IBR3 (Probable acyl-CoA dehydrogenase IBR3), Arabidopsis thaliana

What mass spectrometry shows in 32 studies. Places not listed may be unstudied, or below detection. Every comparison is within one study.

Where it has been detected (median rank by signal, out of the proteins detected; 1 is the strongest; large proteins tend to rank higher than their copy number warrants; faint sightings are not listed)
• cell suspension culture [rank 670 of 4800 (1 study)]
• seed [rank 1000 of 4600 (2 studies, 940 to 1100)]
• dry seed [rank 1000 of 2800 (1 study)]
• cultured cells [rank 1200 of 3100 (2 studies, 540 to 1800)]
• shoot [rank 2100 of 6000 (3 studies, 2000 to 3800)]
• root [rank 2200 of 6600 (5 studies, 1200 to 3200)]
• seedling [rank 2400 of 5000 (10 studies, middle half 1900 to 3200)]
• whole plant [rank 2600 of 4800 (4 studies, 1700 to 5000)]

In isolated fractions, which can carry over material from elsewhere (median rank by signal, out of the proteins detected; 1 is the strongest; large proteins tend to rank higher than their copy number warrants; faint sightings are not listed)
• root, plasma membrane [rank 280 of 4800 (1 study)]
• seed, monosomes [rank 780 of 6300 (1 study)]
• seed, polysomes [rank 740 of 5300 (1 study)]

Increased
• 3-day-old Arabidopsis thaliana seedlings | bpg2 mutant with heterozygous uS10c deletion vs wild type | 1.5× (n=3)
• seedlings of Arabidopsis thaliana Col-0 | 150 mM NaCl for 2 days vs untreated, in Col-0 | 1.7× (n=3)
• whole Arabidopsis thaliana plants | var1-1 mutant vs wild type, under cold stress at 12 °C | 3.9× (n=3)
• shoots of 14-day-old Arabidopsis thaliana seedlings grown on MS Gelzan plates | proUBQ10::sfGFP-MfnG (OMY-producing) vs wild type | 1.7× (n=3)

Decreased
• roots of 11-day-old Arabidopsis thaliana seedlings | 10 mM KNO3 vs 1 mM KNO3, in nlp7 mutant | 1.8× (n=4)
• seeds of Arabidopsis thaliana Col-0 | 48 h vs 26 h after imbibition | 2.1× (n=3)
• seeds of Arabidopsis thaliana accession Cvi-0 | imbibed (48 h) vs after-ripened seeds, monosomal fraction | 3.8× (n=3)
• whole seedlings of Arabidopsis thaliana Col-0 grown 3 days in the dark | 96 h white light vs 0 h (etiolated) | 1.8× (n=3)
• Arabidopsis thaliana Col-0 plants | nitrogen starvation vs control with nitrogen | 2.5× (n=4)
• Arabidopsis thaliana plants | nitrogen starvation vs control with nitrogen, in atg5 knockout | 1.5× (n=4)
• Arabidopsis thaliana plants | nitrogen starvation vs control with nitrogen, in atg7 knockout | 1.9× (n=4)
• Arabidopsis thaliana plants | nitrogen starvation vs control with nitrogen, in atg8 nine-gene mutant | 1.8× (n=4)

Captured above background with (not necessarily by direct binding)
• pull-downs from leaves of four-week-old Arabidopsis thaliana plants 24 h after inoculation with Pseudomonas syringae pv. maculicola ES4326 | M1-linked tetraubiquitin pull-down vs monoubiquitin | 2× (n=3)
• anti-HA immunoprecipitates from Arabidopsis thaliana seedlings | 3HA-FBW2 pull-down vs Col-0 control | 5.1× (n=4)
• anti-HA immunoprecipitates from Arabidopsis thaliana seedlings | 3HA-FBW2 pull-down in ago1-27 mutant vs Col-0 control | 12× (n=4)
• immunoprecipitates from total extracts of Arabidopsis thaliana seedlings | RPL18 pull-down vs Col-0 control | quantified only in RPL18 IP (n=2)
• anti-GFP pull-downs from Arabidopsis thaliana seedlings | GFP-FREE1 pull-down vs GFP alone | quantified only in GFP-FREE1 (n=3)